HIC2, Hypermethylated in cancer 2 protein in Homo sapiens

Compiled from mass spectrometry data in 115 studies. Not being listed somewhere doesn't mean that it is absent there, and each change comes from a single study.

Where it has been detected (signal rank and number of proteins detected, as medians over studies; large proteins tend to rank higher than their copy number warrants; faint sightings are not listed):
- Huh7 xenograft tumor (Homo sapiens with Mus musculus) — #350 of 4400 (1 study)
- Mast97 cells — #2000 of 8700 (1 study)
- hESC-derived organoids — #2000 of 7200 (1 study)
- K562 cells — #2100 of 6200 (20 studies, middle half 1700 to 2400)
- H460 cells — #2200 of 6500 (1 study)
- Flp-In T-REx 293 cells — #2800 of 8300 (1 study)
- BeWo b30 cells — #2000 of 4000 (1 study)
- iPSC-derived dopaminergic neurons — #3000 of 8800 (1 study)
- trophectoderm-like cells — #3100 of 8600 (1 study)
- Huh7 cells (Homo sapiens with Severe acute respiratory syndrome coronavirus 2) — #2900 of 7600 (1 study)
- neural progenitor cells — #3300 of 7500 (2 studies, 2700 to 3900)
- Huh7 cells (Homo sapiens with SARS coronavirus) — #3100 of 6500 (1 study)
- germinal vesicle oocytes — #3100 of 6000 (1 study)
- cancer cell lines — #3400 of 7300 (1 study)
- induced neurons — #3500 of 7600 (3 studies, 2700 to 4800)
- 293T cells — #3600 of 7600 (1 study)
- 293T cells (Homo sapiens with Severe acute respiratory syndrome coronavirus 2) — #3700 of 7600 (1 study)
- iPSC-derived cardiomyocytes — #4400 of 11000 (1 study)
- Huh7 cells — #3800 of 7600 (7 studies, 1200 to 5500)
- neural stem cells — #4100 of 8400 (2 studies, 3500 to 4600)
- 2-cell embryo — #3500 of 6100 (1 study)
- Huh7 cells (Homo sapiens with MERS coronavirus) — #3700 of 6900 (1 study)
- induced pluripotent stem cells — #4100 of 8000 (7 studies, 3700 to 5100)
- blastocyst — #3500 of 5800 (1 study)
- HEK293 cells — #4000 of 7300 (16 studies, middle half 2000 to 4700)
- MAST109 cells — #4400 of 8700 (1 study)
- embryonic stem cells — #4100 of 7200 (3 studies, 3800 to 5000)
- Caco-2 cells (Homo sapiens with Severe acute respiratory syndrome coronavirus 2) — #4100 of 7400 (1 study)
- HepG2 cells — #4500 of 8200 (4 studies, 1700 to 5900)
- KCNR cells — #4600 of 8700 (1 study)
- iPSC-derived neurons — #4500 of 8100 (3 studies, 2300 to 5800)
- Caco-2 cells — #4400 of 7400 (1 study)
- foreskin fibroblasts — #4900 of 8800 (1 study)
- SH-SY5Y cells — #4800 of 8700 (3 studies, 2200 to 5800)
- HAP1 cells — #4400 of 7300 (4 studies, 2800 to 5500)
- HEK293T cells — #4400 of 7200 (10 studies, middle half 3900 to 4600)
- iPSC-derived neuronal cells — #4600 of 7600 (1 study)
- Calu-3 cells — #4600 of 7400 (1 study)
- Hep3B2.1-7 cells — #4400 of 6600 (1 study)
- Calu-3 cells (Homo sapiens with Severe acute respiratory syndrome coronavirus 2) — #4600 of 7400 (1 study)
- Flp-In 293 cells — #5000 of 7700 (1 study)
- embryoid bodies — #5000 of 7200 (1 study)
- NALM-6 cells — #5600 of 8100 (1 study)
- HEK293 Flp-In cells — #5700 of 8400 (1 study)
- D283 Med cells — #6200 of 9600 (1 study)

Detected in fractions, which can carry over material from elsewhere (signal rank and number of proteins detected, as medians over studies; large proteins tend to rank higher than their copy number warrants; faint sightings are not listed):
- Huh7 cells, nucleus — #1100 of 4200 (1 study)

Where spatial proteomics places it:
- nucleus — NCI-H1568 cells, HEK293 cells, iNeurons

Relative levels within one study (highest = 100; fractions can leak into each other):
- prostate cancer cell lines 100, soft tissue cancer cell lines 15, bone cancer cell lines 6, pleura cancer cell lines 6, down to central nervous system cancer cell lines 1
- embryoid bodies 100, embryonic stem cells 51, foreskin fibroblasts 37
- adipocytes 100, white adipose tissue 81, stromal vascular fraction 41
- HepG2 cells 100, Hep3B cells 86, SNU-182 cells 19, Huh7 cells 18, down to PLC/PRF/5 cells 1
- K562 cells 100
- fractions of neural stem cells: nucleus 100, whole 29, cytosol 8
- K562 cells 100, NOMO-1 cells 10, MOLM-16 cells 4
- fractions of MDA-MB-231 cells: motile vesicles 100, large extracellular vesicles 32, small extracellular vesicles 15, blebbisomes 3

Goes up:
- embryoid bodies vs iPSCs [embryoid bodies differentiated from human hi12 iPSCs vs human hi12 induced pluripotent stem cells]: 1.5x (n=3)
- embryoid body differentiation vs undifferentiated stem cells [embryoid bodies differentiated from human HS980 embryonic stem cells vs human HS980 embryonic stem cells]: 1.9x (n=3)
- KRAS G12D vs wild-type KRAS expression [human HEK293 Flp-In T-REx cells with tetracycline-induced KRAS-APEX2 fusion]: 1.5x (n=3)
- cPDS vs untreated [human HEK293T cells]: 1.6x (n=5)
- poliovirus (4 h) vs mock [polysomes isolated from human Huh7 cells]: quantified only in Polio 4 h (n=3)
- day 1 vs day 0 of neuronal differentiation [H9 human embryonic stem cells differentiating into induced neurons by NGN2 induction]: 1.6x (n=2)
- day 2 vs day 0 of neuronal differentiation [H9 human embryonic stem cells differentiating into induced neurons by NGN2 induction]: 1.8x (n=2)
- day 4 vs day 0 of neuronal differentiation [H9 human embryonic stem cells differentiating into induced neurons by NGN2 induction]: 2x (n=2)
- day 6 vs day 0 of neuronal differentiation [H9 human embryonic stem cells differentiating into induced neurons by NGN2 induction]: 1.9x (n=2); this study has 3 more such comparisons
- iPSC 201B7 vs parental dermal fibroblasts [human induced pluripotent stem cells 201B7 vs human dermal fibroblasts HDF1388 in culture]: quantified only in iPSC (n=3)
- day 3 of neuronal differentiation vs undifferentiated iPSCs [human KOLF2.1J iPSCs differentiated into neurons in culture]: 3.4x (n=5)
- day 7 of neuronal differentiation vs undifferentiated iPSCs [human KOLF2.1J iPSCs differentiated into neurons in culture]: 2.7x (n=5)
- day 10 of neuronal differentiation vs undifferentiated iPSCs [human KOLF2.1J iPSCs differentiated into neurons in culture]: 2.4x (n=5)
- day 14 of neuronal differentiation vs undifferentiated iPSCs [human KOLF2.1J iPSCs differentiated into neurons in culture]: 2.2x (n=5)
- day 21 of neuronal differentiation vs undifferentiated iPSCs [human KOLF2.1J iPSCs differentiated into neurons in culture]: 1.8x (n=5)
- day 5 vs day 3 of doxycycline-induced NGN3 differentiation [human NGN3-inducible iPSC-derived neurons (NGN3m line) differentiated in culture]: 2.1x (n=3)
- day 4 of differentiation vs day 0 iPSCs [human Ff-I01 iPSCs differentiated into hepatocyte-like cells in 2D culture]: 2.3x (n=2)
- day 7 of differentiation vs day 0 iPSCs [human Ff-I01 iPSCs differentiated into hepatocyte-like cells in 2D culture]: 2.5x (n=3)
- day 9 of differentiation vs day 0 iPSCs [human Ff-I01 iPSCs differentiated into hepatocyte-like cells in 2D culture]: 2.3x (n=3)
- day 11 of differentiation vs day 0 iPSCs [human Ff-I01 iPSCs differentiated into hepatocyte-like cells in 2D culture]: 3.8x (n=3)
- day 13 of differentiation vs day 0 iPSCs [human Ff-I01 iPSCs differentiated into hepatocyte-like cells in 2D culture]: 3x (n=3)

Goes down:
- DAP5 shRNA knockdown vs non-targeting shRNA [human H9 embryonic stem cells grown on Matrigel after passage on mouse feeder fibroblasts]: 2.1x (n=4)
- chronic heat stress 39 °C for 4 days vs 37 °C, Hsp90α knockout [human HEK293T cells]: 1.6x (n=3)
- iPSC-derived endothelial cells (day 21) vs undifferentiated iPSCs [human iPSC-derived endothelial cells vs human induced pluripotent stem cells]: quantified only in iPSC (n=3)
- passage 0 vs day 17 of differentiation [human induced pluripotent stem cells differentiated into keratinocytes in culture]: 1.7x (n=5)
- HSV-1 (MOI 0.1, 5 days) vs mock infection [human iPSC-derived (KOLF2.1J) neurons differentiated for 21 days]: 2x (n=3)
- HSV-1 (MOI 1, 5 days) vs mock infection [human iPSC-derived (KOLF2.1J) neurons differentiated for 21 days]: 1.9x (n=3)
- day 59 duct-like organoids vs day 13 pancreatic progenitors [pancreatic cells differentiated in vitro from human embryonic stem cell line HUES8]: 1.7x (n=3)

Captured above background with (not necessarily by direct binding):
- HDAC1-FLAG pull-down vs control pull-down [anti-FLAG pull-downs from human HAP1 cells]: quantified only in HDAC1-FLAG (n=3)
- organic solvent extraction followed by Ti4+-IMAC capture vs total cell lysate [human 293T cells]: quantified only in Ti4+-IMAC capture (n=3)
- MBD3-3xFLAG pull-down vs untagged control pull-down [anti-FLAG pull-downs from nuclear extract of human induced pluripotent stem cells]: 4.5x (n=3)
- StcE E447D pull-down vs unenriched lysate [StcE E447D mucin pull-downs from human K562 leukemia cell lysate vs human K562 leukemia cell lysate]: 16x (n=3)
- AS25 monobody pull-down vs HA4 Y87A control monobody pull-down [streptavidin pull-downs with biotinylated monobodies from human K562 cell lysate]: 19x (n=3)
- D-DAM21 pull-down vs L-DAM21 pull-down [streptavidin pull-downs with biotinylated monobodies from human K562 cell lysate]: 3.2x (n=3)

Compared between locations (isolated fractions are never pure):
- primary adipocytes vs stromal vascular fraction [Homo sapiens]: 2.4x higher (n=7)
- foreskin fibroblasts vs HS980 embryonic stem cells [Homo sapiens]: 1.4x lower (n=3)
- nuclear fraction vs cytoplasmic fraction [Homo sapiens HEK293F cells]: quantified only in nucleus input (n=4)
- HepG2 cells vs PH5CH hepatocytes [Homo sapiens]: quantified only in HepG2 (n=3)
- neurites vs somata, wild-type ZNF804A [Homo sapiens iPSC-derived cortical neurons]: 3x lower (n=5)
- MoVes vs small EVs [extracellular vesicles from human MDA-MB-231 breast cancer cells]: 7.1x higher (n=3)
- nucleus vs whole cell input [human neural stem cells]: 3.3x higher (n=4)
- nucleus vs cytosol [human neural stem cells]: 13x higher (n=4)
- PC3 vs 22RV1 cells, both vehicle controls in full medium [Homo sapiens]: 2.5x lower (n=2)
- whole adipose tissue vs stromal vascular fraction [Homo sapiens]: 2.1x higher (n=7)

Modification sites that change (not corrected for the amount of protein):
- K512 acetylation (Q96JB3): HDAC3 knockout with catalytically inactive HDAC3 vs wild type [human HAP1 cells]: 3.2x higher (n=3)
- K587 acetylation (Q96JB3): catalytically inactive HDAC2 transgene vs wild type [human HAP1 cells]: 1.6x lower (n=3)
- K587 acetylation (Q96JB3): HDAC3 knockout with catalytically inactive HDAC3 vs wild type [human HAP1 cells]: 2.2x higher (n=3)
- S348 phosphorylation (Q96JB3): 30 min anti-IgM stimulation vs unstimulated, both with DMSO solvent [human BL-2 Burkitt lymphoma cells]: 1.5x lower (n=2)
- S348 phosphorylation (Q96JB3): vvDD-IL2 vaccinia virus infection vs mock [human PANC-1 pancreatic carcinoma cells]: 1.4x lower (n=4)
- S348 phosphorylation (Q96JB3): 4 days vs 0 min of differentiation [human pluripotent stem cells differentiating into cerebral organoids]: 1.5x higher (n=4)
- S348 phosphorylation (Q96JB3): 8 days vs 0 min of differentiation [human pluripotent stem cells differentiating into cerebral organoids]: 1.6x higher (n=4)